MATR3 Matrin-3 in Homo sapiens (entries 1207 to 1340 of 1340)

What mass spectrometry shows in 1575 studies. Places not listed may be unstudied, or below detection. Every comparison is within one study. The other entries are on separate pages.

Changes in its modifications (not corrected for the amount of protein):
S188 phosphorylation (P43243): SARS-CoV-2 infection (24 h) vs mock [human A549-ACE2 cells]: 2.3-fold higher (n=3)
S188 phosphorylation (P43243): 30 min anti-IgM stimulation vs unstimulated, both with DMSO solvent [human BL-2 Burkitt lymphoma cells]: 2-fold higher (n=2)
S188 phosphorylation (P43243): 10% serum (10 min) vs untreated [human BT-474 cells]: 2-fold higher (n=4)
S188 phosphorylation (P43243): 10% serum (10 min) vs untreated [human cardiac myocytes (HCM) in culture]: 3-fold higher (n=4)
S188 phosphorylation (P43243): VEGFA (15 min) vs untreated [human coronary artery endothelial cells in culture]: 7.4-fold higher (n=4)
S188 phosphorylation (P43243): 10% serum (10 min) vs untreated [human DLD-1 cells]: 2.7-fold higher (n=4)
S188 phosphorylation (P43243): MRTX1257 (24 h) vs DMSO [human NCI-H358 lung cancer cells]: 2-fold lower (n=4)
S188 phosphorylation (P43243): 10% serum (10 min) vs untreated [human HaCaT cells]: 3-fold higher (n=4)
S188 phosphorylation (P43243): Salmonella infection (30 min) vs uninfected [human HCT116 cells]: 3.8-fold higher (n=3)
S188 phosphorylation (P43243): Salmonella infection (2 h) vs uninfected [human HCT116 cells]: 2.1-fold higher (n=3)
S188 phosphorylation (P43243): Salmonella infection for 2 h vs 30 min [human HCT116 cells]: 1.7-fold lower (n=3)
S188 phosphorylation (P43243): glucagon vs vehicle [human hepatocellular carcinoma cells, phosphopeptide-enriched]: 6.7-fold higher (n=4)
S188 phosphorylation (P43243): monkeypox virus infection (12 h) vs mock [human foreskin fibroblast HFF-1 cells]: 3.3-fold higher (n=5)
S188 phosphorylation (P43243): cardiac progenitor cell EVs (30 min) vs PBS [human HMEC-1 microvascular endothelial cells]: 2-fold higher (n=3)
S188 phosphorylation (P43243): FGF4 (1 h) vs untreated [human MCF-7 breast cancer cells]: 3-fold higher (n=3)
S188 phosphorylation (P43243): M2a (M-CSF, then IL-4 and IL-13) vs M1 (GM-CSF, then LPS and IFN-γ) [primary human monocyte-derived macrophages differentiated in vitro from blood CD14+ monocytes]: 2.6-fold lower (n=4)
S188 phosphorylation (P43243): SCF (8 min) vs untreated [human skin-derived mast cells cultured from skin]: 2.9-fold higher (n=3)
S188 phosphorylation (P43243): SCF (30 min) vs untreated [human skin-derived mast cells cultured from skin]: 2.7-fold higher (n=3)
S188 phosphorylation (P43243): SCF (8 min) vs untreated [human skin-derived mast cells cultured from foreskin tissue]: 2.9-fold higher (n=3)
S188 phosphorylation (P43243): SCF (30 min) vs untreated [human skin-derived mast cells cultured from foreskin tissue]: 2.7-fold higher (n=3)
S188 phosphorylation (P43243): additional 10% serum (10 min) vs untreated [human SU-DHL-4 cells]: 1.9-fold higher (n=4)
S188 phosphorylation (P43243): LB-100 (4 µM, 12 h) vs untreated [human SW-480 colorectal adenocarcinoma cells]: 1.5-fold higher (n=4)
S188 phosphorylation (P43243): lipid-tethered Siglec-9 glycopolypeptide vs vehicle, both with LPS for 5 min [CMAS knockout THP-1 macrophages stimulated with LPS]: 2-fold higher (n=3)
S188 phosphorylation (P43243): trametinib (1 µM, 2 h) vs DMSO [human WM239a melanoma cells stably expressing BRAF V600E]: 2.3-fold lower (n=4)
S195 phosphorylation (P43243): 10% serum (10 min) vs untreated [human cardiac myocytes (HCM) in culture]: 3.3-fold higher (n=4)
S195 phosphorylation (P43243): long-term estrogen-deprived (LTED) vs parental, both serum-starved and unstimulated [human MCF7 breast cancer cells]: 5-fold higher (n=3)
S195 phosphorylation (P43243): differentiated adipocytes (solvent) vs preadipocytes [differentiated human SGBS adipocytes at day 12 vs human SGBS preadipocytes]: 1.8-fold lower (n=4)
S2 phosphorylation (P43243): okadaic acid vs untreated [human retinal pigment epithelial cells]: 1.6-fold lower (n=3)
S206 phosphorylation (P43243): 10% serum (10 min) vs untreated [human ML-1 cells]: 2.2-fold higher (n=4)
S206 phosphorylation (P43243): vvDD-IL2 vaccinia virus infection vs mock [human PANC-1 pancreatic carcinoma cells]: 2.6-fold higher (n=4)
S206 phosphorylation (P43243): USP7 inhibitor (4 h) vs untreated [human retinal pigment epithelial cells]: 1.3-fold higher (n=2)
S206 phosphorylation (P43243): okadaic acid vs untreated [human retinal pigment epithelial cells]: 1.5-fold higher (n=3)
S208 phosphorylation (P43243): activation for 6 h vs unstimulated [human Jurkat T cells]: 1.6-fold higher (n=3)
S208 phosphorylation (P43243): MRTX1257 (24 h) vs DMSO [human MIA PaCa-2 pancreatic cancer cells]: 1.4-fold higher (n=4)
S208 phosphorylation (P43243): cisplatin for 24 h vs untreated, V5 control cells [human OVCAR5 ovarian cancer cells]: 2.3-fold higher (n=4)
S208 phosphorylation (P43243): cisplatin for 24 h vs untreated, V5-CT45 cells [human OVCAR5 ovarian cancer cells]: 2.4-fold higher (n=4)
S208 phosphorylation (P43243): vvDD-IL2 vaccinia virus infection vs mock [human PANC-1 pancreatic carcinoma cells]: 1.6-fold higher (n=4)
S208 phosphorylation (P43243): GLP-1 (100 nM) vs buffer with 10 mM glucose [human pancreatic islets from an organ donor]: 19-fold lower (n=4)
S211 phosphorylation (P43243): Salmonella infection (30 min) vs uninfected [human HCT116 cells]: 2.2-fold lower (n=3)
S211 phosphorylation (P43243): Salmonella infection for 2 h vs 30 min [human HCT116 cells]: 1.9-fold higher (n=3)
S211 phosphorylation (P43243): vvDD-IL2 vaccinia virus infection vs mock [human PANC-1 pancreatic carcinoma cells]: 2-fold higher (n=4)
S211 phosphorylation (P43243): USP7 inhibitor (2 h) vs untreated [human retinal pigment epithelial cells]: 1.4-fold lower (n=3)
S211 phosphorylation (P43243): okadaic acid vs untreated [human retinal pigment epithelial cells]: 2.4-fold higher (n=3)
S211 phosphorylation (P43243): DYRK1A(WT)-SFB overexpression vs parental [human RPE-1 retinal pigment epithelial cells]: 1.4-fold lower (n=4)
S234 phosphorylation (P43243): hypoxia and glucose deprivation vs normoxia and glucose-replete [human 5637 bladder cancer cells]: 2.3-fold lower (n=3)
S275 phosphorylation (P43243): vvDD-IL2 vaccinia virus infection vs mock [human PANC-1 pancreatic carcinoma cells]: 2.2-fold higher (n=4)
S4 phosphorylation (P43243): 10% serum (10 min) vs untreated [human cardiac myocytes (HCM) in culture]: 1.6-fold higher (n=4)
S4 phosphorylation (P43243): 10% serum (10 min) vs untreated [human HaCaT cells]: 3-fold higher (n=4)
S4 phosphorylation (P43243): DYRK1A(WT)-SFB overexpression vs parental [human RPE-1 retinal pigment epithelial cells]: 2.1-fold lower (n=4)
S4 phosphorylation (P43243): kinase-dead DYRK1A(K188R)-SFB vs wild-type DYRK1A-SFB overexpression [human RPE-1 retinal pigment epithelial cells]: 1.6-fold higher (n=4)
S41 phosphorylation (P43243): 10% serum (10 min) vs untreated [human BT-474 cells]: 2.2-fold lower (n=4)
S501 phosphorylation (P43243): 18 nM carfilzomib (24 h) vs DMSO [human MM.1S multiple myeloma cells]: 13-fold higher (n=3)
S511 phosphorylation (P43243): 18 nM carfilzomib (24 h) vs DMSO [human MM.1S multiple myeloma cells]: 9.8-fold higher (n=3)
S533 phosphorylation (P43243): 10% serum (10 min) vs untreated [human ML-1 cells]: 2.1-fold lower (n=4)
S533 phosphorylation (P43243): USP7 inhibitor (2 h) vs untreated [human retinal pigment epithelial cells]: 2.9-fold higher (n=3)
S533 phosphorylation (P43243): USP7 inhibitor (4 h) vs untreated [human retinal pigment epithelial cells]: 4.6-fold higher (n=2)
S533 phosphorylation (P43243): okadaic acid vs untreated [human retinal pigment epithelial cells]: 2.2-fold higher (n=3)
S533 phosphorylation (P43243): LB-100 (4 µM, 12 h) vs untreated [human SW-480 colorectal adenocarcinoma cells]: quantified only in LB-100 (n=4)
S596 phosphorylation (P43243): CT45 siRNA vs control siRNA, untreated [human 59M ovarian cancer cells]: 1.8-fold higher (n=4)
S596 phosphorylation (P43243): 30 min anti-IgM stimulation vs unstimulated, both with DMSO solvent [human BL-2 Burkitt lymphoma cells]: 1.3-fold higher (n=2)
S596 phosphorylation (P43243): cisplatin for 24 h vs untreated, V5 control cells [human OVCAR5 ovarian cancer cells]: 2.3-fold higher (n=4)
S596 phosphorylation (P43243): cisplatin for 24 h vs untreated, V5-CT45 cells [human OVCAR5 ovarian cancer cells]: 2.9-fold higher (n=4)
S596 phosphorylation (P43243): vvDD-IL2 vaccinia virus infection vs mock [human PANC-1 pancreatic carcinoma cells]: 1.5-fold higher (n=4)
S598 phosphorylation (P43243): monkeypox virus infection (24 h) vs mock [human foreskin fibroblast HFF-1 cells]: 3.6-fold lower (n=5)
S598 phosphorylation (P43243): cardiac progenitor cell EVs (30 min) vs PBS [human HMEC-1 microvascular endothelial cells]: 1.9-fold higher (n=3)
S598 phosphorylation (P43243): calcium ionophore-derived EVs (30 min) vs PBS [human HMEC-1 microvascular endothelial cells]: 2.8-fold lower (n=3)
S598 phosphorylation (P43243): cisplatin for 24 h vs untreated, V5 control cells [human OVCAR5 ovarian cancer cells]: 2-fold lower (n=4)
S598 phosphorylation (P43243): okadaic acid vs untreated [human retinal pigment epithelial cells]: 1.6-fold lower (n=3)
S598 phosphorylation (P43243): 2 µM rosiglitazone vs solvent control [differentiated human SGBS adipocytes at day 12]: 1.9-fold lower (n=4)
S598 phosphorylation (P43243): differentiated adipocytes (solvent) vs preadipocytes [differentiated human SGBS adipocytes at day 12 vs human SGBS preadipocytes]: 2.6-fold higher (n=4)
S598 phosphorylation (P43243): LB-100 (4 µM, 12 h) vs untreated [human SW-480 colorectal adenocarcinoma cells]: 1.8-fold lower (n=4)
S604 phosphorylation (P43243): 24 h after ionizing irradiation vs not irradiated, scrambled shRNA [human ACHN kidney cancer cells with scrambled shRNA]: 50-fold lower (n=4)
S604 phosphorylation (P43243): 10% serum (10 min) vs untreated [human DLD-1 cells]: 2.1-fold lower (n=4)
S604 phosphorylation (P43243): 10% serum (10 min) vs untreated [human HepG2 cells]: 4.1-fold lower (n=4)
S604 phosphorylation (P43243): monkeypox virus infection (24 h) vs mock [human foreskin fibroblast HFF-1 cells]: 1.7-fold lower (n=5)
S604 phosphorylation (P43243): USP7 inhibitor (2 h) vs untreated [human retinal pigment epithelial cells]: 1.6-fold lower (n=3)
S604 phosphorylation (P43243): USP7 inhibitor (4 h) vs untreated [human retinal pigment epithelial cells]: 1.5-fold lower (n=2)
S604 phosphorylation (P43243): okadaic acid vs untreated [human retinal pigment epithelial cells]: 1.7-fold lower (n=3)
S604 phosphorylation (P43243): DYRK1B-SFB overexpression (doxycycline, 36 h) vs DYRK1B control line [human RPE1 epithelial cells]: 1.4-fold lower (n=2)
S606 phosphorylation (P43243): hypoxia and glucose deprivation vs normoxia and glucose-replete [human 5637 bladder cancer cells]: 1.9-fold lower (n=3)
S606 phosphorylation (P43243): USP7 inhibitor (2 h) vs untreated [human retinal pigment epithelial cells]: 1.8-fold lower (n=3)
S606 phosphorylation (P43243): USP7 inhibitor (4 h) vs untreated [human retinal pigment epithelial cells]: 1.7-fold lower (n=2)
S606 phosphorylation (P43243): okadaic acid vs untreated [human retinal pigment epithelial cells]: 1.9-fold lower (n=3)
S606 phosphorylation (P43243): 2 µM rosiglitazone vs solvent control [differentiated human SGBS adipocytes at day 12]: 1.6-fold lower (n=4)
S606 phosphorylation (P43243): differentiated adipocytes (solvent) vs preadipocytes [differentiated human SGBS adipocytes at day 12 vs human SGBS preadipocytes]: 4.2-fold higher (n=4)
S615 phosphorylation (P43243): MRTX1257 (24 h) vs DMSO [human MIA PaCa-2 pancreatic cancer cells]: 2.5-fold higher (n=4)
S615 phosphorylation (P43243): vvDD-IL2 vaccinia virus infection vs mock [human PANC-1 pancreatic carcinoma cells]: 1.8-fold higher (n=4)
S615 phosphorylation (P43243): 8 days vs 0 min of differentiation [human pluripotent stem cells differentiating into cerebral organoids]: 1.7-fold higher (n=4)
S621 phosphorylation (P43243): vvDD-IL2 vaccinia virus infection vs mock [human PANC-1 pancreatic carcinoma cells]: 1.4-fold higher (n=4)
S621 phosphorylation (P43243): okadaic acid vs untreated [human retinal pigment epithelial cells]: 1.5-fold lower (n=3)
S621 phosphorylation (P43243): 4 days vs 0 min of differentiation [human pluripotent stem cells differentiating into cerebral organoids]: 1.5-fold higher (n=4)
S621 phosphorylation (P43243): 8 days vs 0 min of differentiation [human pluripotent stem cells differentiating into cerebral organoids]: 1.4-fold higher (n=4)
S63 phosphorylation (P43243): 10% serum (10 min) vs untreated [human HaCaT cells]: 50-fold higher (n=4)
S705 phosphorylation (P43243): copanlisib (24 h) vs vehicle control (24 h) [human pancreatic ductal adenocarcinoma cells]: 1.9-fold higher (n=3)
S705 phosphorylation (P43243): okadaic acid vs untreated [human retinal pigment epithelial cells]: 1.6-fold higher (n=3)
S747 phosphorylation (P43243): SARS-CoV-2 infection (24 h) vs mock [human A549-ACE2 cells]: 1.8-fold higher (n=3)
S748 phosphorylation (P43243): 10% serum (10 min) vs untreated [human MIA PaCa-2 cells]: 30-fold higher (n=4)
S748 phosphorylation (P43243): cisplatin for 24 h vs untreated, V5 control cells [human OVCAR5 ovarian cancer cells]: 3.1-fold higher (n=4)
S766 phosphorylation (P43243): CT45 siRNA vs control siRNA, carboplatin [human 59M ovarian cancer cells]: 7.1-fold lower (n=4)
S766 phosphorylation (P43243): SARS-CoV-2 infection (24 h) vs mock [human A549-ACE2 cells]: 1.8-fold higher (n=3)
S766 phosphorylation (P43243): cisplatin for 24 h vs untreated, V5-CT45 cells [human OVCAR5 ovarian cancer cells]: 3.7-fold higher (n=4)
S766 phosphorylation (P43243): differentiated adipocytes (solvent) vs preadipocytes [differentiated human SGBS adipocytes at day 12 vs human SGBS preadipocytes]: 3.2-fold lower (n=4)
S766 phosphorylation (P43243): 4 days vs 0 min of differentiation [human pluripotent stem cells differentiating into cerebral organoids]: 2.3-fold higher (n=4)
S766 phosphorylation (P43243): LB-100 (4 µM, 12 h) vs untreated [human SW-480 colorectal adenocarcinoma cells]: 1.8-fold lower (n=4)
S79 phosphorylation (P43243): MitoQ vs untreated [human BE(2)-C MYCN-amplified neuroblastoma cells]: 5.1-fold higher (n=3)
S9 phosphorylation (P43243): cisplatin for 24 h vs untreated, V5-CT45 cells [human OVCAR5 ovarian cancer cells]: 2.1-fold lower (n=4)
S9 phosphorylation (P43243): vvDD-IL2 vaccinia virus infection vs mock [human PANC-1 pancreatic carcinoma cells]: 5.2-fold higher (n=4)
S9 phosphorylation (P43243): USP7 inhibitor (2 h) vs untreated [human retinal pigment epithelial cells]: 2.1-fold higher (n=3)
S9 phosphorylation (P43243): USP7 inhibitor (4 h) vs untreated [human retinal pigment epithelial cells]: 1.9-fold higher (n=2)
S9 phosphorylation (P43243): okadaic acid vs untreated [human retinal pigment epithelial cells]: 3.4-fold higher (n=3)
S9 phosphorylation (P43243): DYRK1B-SFB overexpression (doxycycline, 36 h) vs DYRK1B control line [human RPE1 epithelial cells]: 1.7-fold higher (n=2)
S9 phosphorylation (P43243): DYRK1A(WT)-SFB overexpression vs parental [human RPE-1 retinal pigment epithelial cells]: 1.8-fold lower (n=4)
S9 phosphorylation (P43243): kinase-dead DYRK1A(K188R)-SFB vs wild-type DYRK1A-SFB overexpression [human RPE-1 retinal pigment epithelial cells]: 1.4-fold higher (n=4)
T150 phosphorylation (P43243): 10% serum (10 min) vs untreated [human BT-474 cells]: 1.6-fold higher (n=4)
T150 phosphorylation (P43243): 10% serum (10 min) vs untreated [human cardiac myocytes (HCM) in culture]: 4.1-fold higher (n=4)
T150 phosphorylation (P43243): 10% serum (10 min) vs untreated [human DLD-1 cells]: 3.1-fold higher (n=4)
T150 phosphorylation (P43243): 10% serum (10 min) vs untreated [human HaCaT cells]: 1.9-fold higher (n=4)
T150 phosphorylation (P43243): activation for 15 min vs unstimulated [human Jurkat T cells]: 5.5-fold higher (n=3)
T150 phosphorylation (P43243): vvDD-IL2 vaccinia virus infection vs mock [human PANC-1 pancreatic carcinoma cells]: 1.4-fold higher (n=4)
T150 phosphorylation (P43243): USP7 inhibitor (2 h) vs untreated [human retinal pigment epithelial cells]: 1.5-fold higher (n=3)
T150 phosphorylation (P43243): USP7 inhibitor (4 h) vs untreated [human retinal pigment epithelial cells]: 2-fold higher (n=2)
T150 phosphorylation (P43243): okadaic acid vs untreated [human retinal pigment epithelial cells]: 2.3-fold higher (n=3)
T150 phosphorylation (P43243): DYRK1A(WT)-SFB overexpression vs parental [human RPE-1 retinal pigment epithelial cells]: 1.5-fold lower (n=4)
T150 phosphorylation (P43243): LB-100 (4 µM, 12 h) vs untreated [human SW-480 colorectal adenocarcinoma cells]: 1.9-fold higher (n=4)
T155 phosphorylation (P43243): vvDD-IL2 vaccinia virus infection vs mock [human PANC-1 pancreatic carcinoma cells]: 2.1-fold higher (n=4)
T166 phosphorylation (P43243): vvDD-IL2 vaccinia virus infection vs mock [human PANC-1 pancreatic carcinoma cells]: 1.9-fold higher (n=4)
T166 phosphorylation (P43243): 2 µM rosiglitazone vs solvent control [differentiated human SGBS adipocytes at day 12]: 1.6-fold lower (n=4)
T622 phosphorylation (P43243): vvDD-IL2 vaccinia virus infection vs mock [human PANC-1 pancreatic carcinoma cells]: 1.5-fold higher (n=4)
T741 phosphorylation (P43243): cisplatin for 24 h vs untreated, V5 control cells [human OVCAR5 ovarian cancer cells]: quantified only in V5 cisplatin 24h (n=4)
T741 phosphorylation (P43243): 4 days vs 0 min of differentiation [human pluripotent stem cells differentiating into cerebral organoids]: 1.9-fold higher (n=4)
Y219 phosphorylation (P43243): 30 min anti-IgM stimulation vs unstimulated, both with DMSO solvent [human BL-2 Burkitt lymphoma cells]: 2.1-fold higher (n=2)
Y250 phosphorylation (P43243): 30 min anti-IgM stimulation vs unstimulated, both with DMSO solvent [human BL-2 Burkitt lymphoma cells]: 2.1-fold higher (n=2)
Y250 phosphotyrosine (P43243): pirtobrutinib vs DMSO in wild-type BTK cells [human TMD8 lymphoma cells expressing BTK]: 1.3-fold higher (n=2)
Y250 phosphotyrosine (P43243): pirtobrutinib vs DMSO in BTK L528W cells [human TMD8 lymphoma cells expressing BTK]: 1.4-fold higher (n=3)